== CAPNS2 (Lysophosphatidylcholine acyltransferase 2), Gallus gallus ==

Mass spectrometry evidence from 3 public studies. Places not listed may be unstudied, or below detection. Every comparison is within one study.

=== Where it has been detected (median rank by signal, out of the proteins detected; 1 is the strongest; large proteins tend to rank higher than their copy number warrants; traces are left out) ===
* DT40 cells — #1900 of 4100 (1 study)
* brain — #2800 of 6300 (1 study)
* liver — #3100 of 5300 (1 study)